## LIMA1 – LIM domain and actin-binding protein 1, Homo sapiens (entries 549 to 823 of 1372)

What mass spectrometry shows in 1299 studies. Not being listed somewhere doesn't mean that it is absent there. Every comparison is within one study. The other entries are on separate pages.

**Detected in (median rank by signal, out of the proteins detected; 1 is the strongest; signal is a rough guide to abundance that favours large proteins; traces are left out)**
KG-1a cells; #1900 of 6000 (1 study)
OE19 cells; #1400 of 3200 (1 study)
T-ALL cells; #1700 of 4800 (2 studies, 1400 to 2000)
iPSC-derived macrophages; #1700 of 4500 (4 studies, 1200 to 2600)
cortical organoids; #1800 of 4900 (3 studies, 1300 to 1900)
Burkitt lymphoma tumor; #1700 of 4900 (1 study)
stem cell-derived cerebral organoids; #1900 of 5600 (1 study)
D283 Med cells; #2500 of 9600 (1 study)
LNCaP cells; #1800 of 5000 (8 studies, middle half 1400 to 2000)
CD34+ hematopoietic stem/progenitor cells; #2100 of 7000 (1 study)
KG-1 cells; #2000 of 6000 (1 study)
Expi293F cells; #1500 of 3400 (1 study)
MDA-MB-436 cells; #1000 of 1600 (1 study)
CD8+ CAR-T cells; #2000 of 6400 (1 study)
A549-hACE2 cells (Homo sapiens with Severe acute respiratory syndrome coronavirus 2); #2100 of 6700 (1 study)
visceral adipose tissue; #1200 of 2400 (2 studies, 940 to 1500)
THP-1 macrophages; #1900 of 5500 (7 studies, 1700 to 3000)
metastatic tumor; #1200 of 2100 (1 study)
germinal vesicle oocytes; #2000 of 6000 (1 study)
medulloblastoma; #2200 of 7700 (2 studies, 2200 to 2300)
liver metastasis; #2200 of 7000 (1 study)
THP-1 cells (Homo sapiens with Semliki Forest virus); #1800 of 4900 (1 study)
medulloblastoma tumor; #2400 of 8300 (1 study)
microglia; #2200 of 7200 (1 study)
aortic valve; #1600 of 3800 (1 study)
HEL cells; #2000 of 5500 (1 study)
peripheral blood mononuclear cells; #2100 of 6300 (3 studies, 910 to 2700)
PSN1 cells; #2500 of 8900 (1 study)
B cells; #1900 of 4900 (2 studies, 1800 to 1900)
HepG2 cells; #2000 of 5800 (21 studies, middle half 1500 to 2600)
LM3 cells; #1900 of 5300 (1 study)
OMM2.3 cells; #1500 of 3300 (1 study)
SIG-M5 cells; #2100 of 5800 (1 study)
thyroid gland; #1800 of 4100 (2 studies, 1500 to 2000)
PLB-985 cells; #2100 of 5900 (1 study)
pluripotent stem cell-derived neurons; #1700 of 4100 (1 study)
induced regulatory T cells; #1600 of 3500 (1 study)
MEG-01 cells; #2400 of 7300 (2 studies, 2200 to 2500)
PEO1 cells; #2200 of 6300 (1 study)
A549 cells (Homo sapiens with Human adenovirus C serotype 5); #2100 of 5600 (1 study)
thymus; #1500 of 3100 (1 study)
PEER cells; #1600 of 3400 (1 study)
K562 cells; #2200 of 6500 (16 studies, middle half 1500 to 3400)
colon submucosa/wall; #1500 of 3000 (1 study)
dermal microvascular endothelial cells; #2300 of 6700 (2 studies, 490 to 4100)
NLF cells; #1700 of 3600 (1 study)
cerebral organoids; #2000 of 5100 (8 studies, middle half 1600 to 2300)
small airway; #1400 of 2600 (1 study)
ChiPS4 cells; #1800 of 3900 (1 study)
olfactory mucosa; #1600 of 3300 (1 study)
143B cells; #1900 of 4500 (1 study)
LUHMES cells; #2000 of 4700 (2 studies, 1200 to 2700)
PL-21 cells; #2200 of 5700 (1 study)
Mono-Mac-6 cells; #2200 of 6000 (1 study)
regulatory T cells; #1600 of 3100 (1 study)
ventricular zone; #1500 of 2600 (1 study)
HL-60 cells; #2200 of 5700 (3 studies, 1900 to 2900)
HCC1937 cells; #1800 of 4100 (1 study)
hepatocytes; #2100 of 5200 (2 studies, 1900 to 2400)
NCI-H660 cells; #2900 of 9500 (1 study)
Jurkat cells; #2400 of 6500 (13 studies, middle half 1800 to 2500)
LOUCY cells; #1800 of 3600 (1 study)
right atrium; #2200 of 5200 (2 studies, 1500 to 2800)
MM.1S cells; #2500 of 6800 (5 studies, 1500 to 4100)
CD8+ T cells; #1600 of 2800 (2 studies, 1500 to 1700)
SKM-1 cells; #2300 of 6000 (1 study)
C3A cells; #1800 of 3400 (1 study)
Ramos cells; #2500 of 6600 (3 studies, 1900 to 3400)
A549 cells; #2600 of 7100 (18 studies, middle half 1700 to 3200)
monocyte-derived mature dendritic cells; #1900 of 3900 (1 study)
MM6 cells; #2400 of 5900 (1 study)
HepAD38 cells; #2000 of 4400 (1 study)
tumor pericytes; #2300 of 5600 (1 study)
soleus muscle; #2400 of 5800 (1 study)
OV81.2 cells; #2600 of 7200 (1 study)
mature monocyte-derived dendritic cells (Homo sapiens with human herpesvirus 2); #1900 of 3800 (1 study)
conventional CD4+ T cells; #1700 of 3000 (1 study)
anterior lens capsule; #2300 of 5500 (1 study)
bronchoalveolar lavage fluid; #2100 of 4600 (1 study)
ML-2 cells; #2400 of 5800 (1 study)
Huh7 xenograft tumor (Homo sapiens with Mus musculus); #2100 of 4400 (1 study)
iPS cells; #2000 of 3800 (4 studies, 1300 to 2500)
C1R cells; #1500 of 2200 (1 study)
paraganglioma; #1900 of 3500 (1 study)
THP-1 macrophages (Homo sapiens with Vaccinia virus); #2700 of 7200 (1 study)
kidney organoids; #2000 of 3800 (2 studies, 1400 to 2600)
OCI-Ly1 cells; #2800 of 7900 (1 study)
mature monocyte-derived dendritic cells (Homo sapiens with human herpesvirus 1); #2000 of 3800 (1 study)
A549-ACE2 cells (Homo sapiens with Severe acute respiratory syndrome-related coronavirus); #2200 of 4800 (1 study)
hepatocyte spheroids; #1800 of 3200 (1 study)
mature monocyte-derived dendritic cells; #2000 of 3800 (1 study)
MOLT-16 cells; #1900 of 3400 (1 study)
monocyte-derived mature dendritic cells (Homo sapiens with Human alphaherpesvirus 1); #2000 of 3900 (1 study)
monocyte-derived mature dendritic cells (Homo sapiens with Human alphaherpesvirus 2); #2000 of 3900 (1 study)
pluripotent stem cells; #2500 of 5600 (1 study)
liver; #2300 of 4700 (15 studies, middle half 1400 to 2700)
MOLM-13 cells; #2500 of 5800 (3 studies, 2300 to 2600)
frontal lobe; #1800 of 2900 (1 study)
THP-1 cells (Homo sapiens with Mycobacterium marinum); #1800 of 3100 (1 study)
ME-1 cells; #2600 of 5800 (1 study)
A549-ACE2 cells (Homo sapiens with Severe acute respiratory syndrome coronavirus 2); #2400 of 5200 (3 studies, 2100 to 3800)
left ventricle; #2700 of 6200 (3 studies, 2500 to 3200)
hESC-derived organoids; #2900 of 7200 (1 study)
AML cells; #2600 of 5800 (4 studies, 520 to 4600)
OCI-AML3 cells; #2700 of 6000 (1 study)
iPSC-derived midbrain dopaminergic neurons; #2900 of 6800 (2 studies, 1500 to 4300)
CD4+CCR6+ T cells; #2500 of 5000 (1 study)
skin-derived mast cells; #2200 of 4100 (1 study)
low-grade serous ovarian cancer cells; #2100 of 3400 (1 study)
brainstem organoids; #1900 of 3000 (1 study)
telencephalic organoids; #2700 of 5900 (1 study)
double-positive cells; #2700 of 5800 (1 study)
OV231 cells; #3000 of 7200 (1 study)
H1944 cells; #1800 of 2700 (1 study)
hematopoietic stem cells; #2100 of 3500 (1 study)
high-grade glioma; #2100 of 3500 (2 studies, 1200 to 3100)
heart left ventricle; #3000 of 6800 (2 studies, 2300 to 3700)
KURAMOCHI cells; #2600 of 5100 (1 study)
ES-2 cells; #2500 of 4800 (1 study)
femoral artery; #2200 of 3600 (1 study)
MKL-1 cells (Homo sapiens with Merkel cell polyomavirus); #2300 of 3900 (1 study)
iPSC-derived neurons; #3000 of 6800 (6 studies, 1600 to 4500)
A549-ACE2 cells; #2600 of 5100 (3 studies, 2500 to 3800)
OKF6/TERT1 cells; #2400 of 4100 (1 study)
WaGa cells (Homo sapiens with Merkel cell polyomavirus); #2400 of 4200 (1 study)
heart; #2500 of 4400 (2 studies, 2400 to 2600)
IMR-32 cells; #2100 of 3200 (1 study)
interventricular septum; #2800 of 5400 (1 study)
hepatocyte-like cells; #2200 of 3300 (1 study)
iPSC-derived cardiomyocyte differentiation culture; #2500 of 4400 (1 study)
skeletal muscle; #2200 of 3200 (3 studies, 740 to 2800)
EOL-1 cells; #3000 of 5900 (1 study)
KMS-34 cells; #2700 of 4700 (1 study)
iPSC-derived cardiomyocytes; #3200 of 6500 (3 studies, 2200 to 3200)
carotid atherosclerotic plaque; #2600 of 4400 (1 study)
mobilized peripheral blood CD34+ cells; #3600 of 8300 (1 study)
acute myeloid leukemia cells; #2600 of 4300 (1 study)
blood neutrophils; #2500 of 4100 (2 studies, 1700 to 3300)
neurons; #3000 of 5800 (1 study)
UM-UC-3 cells; #2900 of 5200 (1 study)
naive T cells; #2900 of 5400 (1 study)
leukemic stem/progenitor cells; #3500 of 7800 (1 study)
HMy2.C1R cells; #3500 of 7700 (1 study)
NB4 cells; #3100 of 6000 (1 study)
primary hepatocytes; #3000 of 5400 (2 studies, 2700 to 3300)
MDA-MB-415 cells; #2600 of 4000 (1 study)
PeTa cells; #2500 of 3700 (1 study)
cerebellum; #2600 of 3800 (3 studies, 1500 to 2600)
hippocampal graft (Homo sapiens with Mus musculus); #3700 of 7600 (1 study)
left atrium; #3100 of 5300 (1 study)
H460 cells; #2900 of 4800 (2 studies, 1700 to 4100)
bone marrow plasma cells; #2800 of 4400 (2 studies, 2000 to 3700)
temporal artery; #2800 of 4200 (1 study)
memory T cells; #3200 of 5500 (1 study)
myocardium; #3400 of 6000 (1 study)
JeKo-1 cells; #3300 of 5500 (1 study)
NT2-D1 cells; #3100 of 5000 (1 study)
intermediate monocytes; #2900 of 4100 (1 study)
NIH:OVCAR-3 cells; #3100 of 4900 (1 study)
TEX cells; #3700 of 6800 (1 study)
occipital artery; #2900 of 4200 (1 study)
OPM-2 cells; #4100 of 8100 (1 study)
IGROV1 cells; #3300 of 5200 (1 study)
pelvis bone marrow; #3400 of 5500 (1 study)
brain organoids (Homo sapiens with Oropouche virus); #3500 of 5200 (1 study)
iPSC-derived cortical neurons; #3500 of 5500 (2 studies, 3200 to 3900)
iPSC-derived midbrain progenitor cells; #4000 of 6700 (1 study)
NCI-H929 cells; #4500 of 8500 (1 study)
prefrontal cortex; #4600 of 8500 (1 study)
vertebra bone marrow; #3700 of 5400 (1 study)
A549 cells (Homo sapiens with Influenza B virus); #3700 of 5300 (1 study)
white matter; #4300 of 6900 (1 study)
cerebral cortex; #4200 of 6200 (2 studies, 3800 to 4600)
cardiac organoids; #4300 of 6600 (1 study)

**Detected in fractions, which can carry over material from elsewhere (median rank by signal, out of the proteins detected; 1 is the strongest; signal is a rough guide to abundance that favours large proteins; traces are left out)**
stomach, ultrafiltrate fraction (<10 kDa); #23 of 410 (1 study)
foreskin fibroblasts, nucleus; #83 of 4500 (1 study)
brain microvascular endothelial cells, extracellular vesicles; #71 of 2900 (1 study)
stomach, ultrafiltrate below 10 kDa; #73 of 1700 (1 study)
U2OS cells, microtubule-enriched residue; #100 of 2800 (1 study)
pancreatic cancer cell lines, culture medium; #130 of 4100 (1 study)
fibroblasts, nucleus; #170 of 6600 (1 study)
fibroblasts, nucleus (Homo sapiens with Murine respirovirus); #180 of 6600 (1 study)
colorectal cancer cell lines, culture medium; #150 of 4100 (1 study)
fibroblasts, organelles (Homo sapiens with Murine respirovirus); #190 of 6700 (1 study)
fibroblasts, mitochondria; #120 of 2300 (1 study)
fibroblasts, organelles; #200 of 6700 (1 study)
pancreatic cancer cell lines, cell surface; #160 of 3600 (1 study)
glioblastoma cells, mitochondria-associated membranes; #240 of 7500 (1 study)
keratinocytes, integrin adhesion complexes; #110 of 1500 (1 study)
cancer-associated fibroblasts, culture medium; #190 of 4100 (1 study)
U2OS cells, chromatin; #190 of 3600 (2 studies, 170 to 220)
lung cancer cell lines, culture medium; #210 of 4100 (1 study)
Caco-2 cells, membranes; #180 of 2600 (1 study)
iPSC-derived cardiac fibroblast matrix, decellularized extracellular matrix; #260 of 5700 (1 study)
N/TERT keratinocytes, cell surface; #180 of 2800 (1 study)
HBEC34-KT cells, culture medium; #140 of 1400 (1 study)
HCT116 cells, membranes; #240 of 3800 (1 study)
podocytes, integrin adhesion complexes; #70 of 320 (1 study)
HEK293T cells, microsomes; #350 of 6400 (1 study)
coronary artery endothelial cells, nucleus; #150 of 1200 (1 study)
Huh7 cells, nucleus; #300 of 4200 (1 study)
engineered vascular tissue, ECM-enriched extract (guanidine); #430 of 7800 (1 study)
PANC-1 cells, extracellular vesicles; #260 of 2500 (1 study)
fibroblasts, ribosomes; #110 of 400 (1 study)
OVCAR-8 cells, cell surface; #220 of 1300 (1 study)
COLO 205 cells, extracellular vesicles; #280 of 2100 (1 study)
dermal fibroblasts, extracellular matrix; #230 of 1400 (1 study)
T24 cells, extracellular matrix; #190 of 880 (1 study)
BJ fibroblasts, protein aggregates; #240 of 1500 (1 study)
HEK293F cells, nucleus; #470 of 5100 (1 study)
PC-3 cells, membranes; #450 of 4600 (1 study)
Huh7 cells, cytoplasm; #500 of 5700 (1 study)
keratinocytes, culture medium; #270 of 1600 (1 study)
MDA-MB-231 cells, nucleus; #510 of 4600 (1 study)
PNT2 cells, membranes; #420 of 3000 (1 study)
HEK293 cells, chromatin; #570 of 4500 (1 study)
SK-BR-3 cells, membranes; #420 of 2500 (1 study)
HAP1 cells, nucleus; #420 of 2400 (1 study)
MCF-12F cells, mitochondria; #410 of 2100 (1 study)
T47D cells, mitochondria; #420 of 2100 (1 study)
HEK293 cells, mitochondria; #670 of 5200 (4 studies, 490 to 1200)
WI-26 fibroblasts, culture medium; #420 of 2000 (1 study)
bronchial epithelial cells, mucus; #600 of 4000 (1 study)
fibroblasts, cytosol; #760 of 6100 (1 study)
nasal epithelial cells, mucus; #620 of 4000 (1 study)
fibroblasts, cytosol (Homo sapiens with Murine respirovirus); #760 of 5900 (1 study)
engineered vascular tissue, soluble extract; #910 of 8100 (1 study)
dental pulp stem cells, culture medium; #490 of 2300 (1 study)
iPSC-derived astrocytes, culture medium; #580 of 3100 (1 study)
HCT116 cells, nucleus; #620 of 3500 (3 studies, 470 to 790)
RPE1 cells, chromatin; #720 of 4600 (1 study)
Jurkat cells, extracellular vesicles; #720 of 4600 (1 study)
BxPC-3 cells, culture medium; #540 of 2600 (1 study)
HT-29 cells, extracellular vesicles; #530 of 2300 (1 study)
LoVo cells, extracellular vesicles; #480 of 2000 (1 study)
BEAS-2B cells, nucleus; #660 of 3600 (1 study)
MIA PaCa-2 cells, culture medium; #590 of 2500 (1 study)
myotubes, culture medium; #580 of 2500 (1 study)
U2OS cells, nucleus; #470 of 1600 (1 study)
A549 cells, early endosomes (Homo sapiens with Influenza A virus); #1000 of 7400 (1 study)
pancreatic stellate cells, cell surface; #500 of 1800 (1 study)
bone marrow mesenchymal stromal cells, culture medium; #530 of 1900 (1 study)
16HBE14o- cells, microvesicles; #750 of 3800 (1 study)
HEK293 cells, Sarkosyl-soluble fraction; #720 of 3300 (1 study)
IMR-90 cells, insoluble fraction; #1100 of 7300 (1 study)
MDA-MB-231 cells, culture medium; #700 of 3000 (1 study)
HEK293 cells, nucleoplasm; #760 of 3400 (1 study)
Caco-2 cells, culture medium; #600 of 2100 (2 studies, 580 to 620)
MIA PaCa-2 cells, soluble fraction; #590 of 2000 (1 study)
glioblastoma cells, culture medium; #660 of 2400 (1 study)
HCT116 cells, mitochondria; #720 of 2700 (1 study)
HCT116 cells, cytoplasm; #860 of 3200 (1 study)
K562 cells, NP-40-soluble fraction; #1100 of 5400 (1 study)
SH-SY5Y cells, mitochondria; #850 of 3000 (1 study)
K562 cells, lysosomes; #990 of 3700 (1 study)
foreskin fibroblasts, cytoplasm; #1300 of 5900 (1 study)
iPSC-derived astrocytes, extracellular vesicles (Homo sapiens with JC polyomavirus); #990 of 3600 (1 study)
iPSC-derived astrocytes, extracellular vesicles; #990 of 3600 (1 study)
pancreatic ductal adenocarcinoma cells, secretome; #930 of 3100 (1 study)
ASC52telo cells, extracellular vesicles; #1100 of 3700 (1 study)
LS1034 cells, culture medium; #1400 of 5700 (1 study)
16HBE14o- cells, microvesicles (Homo sapiens with Mycobacteroides abscessus); #1200 of 4500 (1 study)
HEK293F cells, cytoplasm; #1600 of 5700 (1 study)
metastatic melanoma tissue, extracellular vesicles; #1700 of 6000 (1 study)
IMR-90 cells, soluble fraction; #1900 of 7100 (1 study)

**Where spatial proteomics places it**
plasma membrane; MRC-5 cells, HFFF2 cells, iNeurons
mitochondrion (UniProt gives cytoplasm and cell junction); U2OS cells, A549 cells

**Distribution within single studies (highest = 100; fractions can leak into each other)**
urinary tract cancer cells 100, pleura cancer cell lines 75, upper aerodigestive tract cancer cell lines 75, esophagus cancer cell lines 66, down to biliary tract cancer cell lines 15
hCMEC/D3 cells plasma membrane 100, hCMEC/D3 cells crude membranes 62, HBMEC/ciB cells plasma membrane 56, HBMEC/ciB cells crude membranes 29
HCC1937 cells 100, HCC1954 cells 88, SK-BR-3 cells 77, HCC70 cells 61, down to HCC1569 cells 32
HCC1419 cells 100, BT-20 cells 99, HCC38 cells 92, HCC1143 cells 81, down to MCF7 cells 33
hepatic stellate cells 100, liver sinusoidal endothelial cells 23, hepatocytes 6, Kupffer cells 1
foreskin fibroblasts 100, induced pluripotent stem cells 27, embryoid bodies 26
HT-29 cells 100, induced pluripotent stem cells 25, RKO cells 20
foreskin fibroblasts 100, embryoid bodies 27, embryonic stem cells 26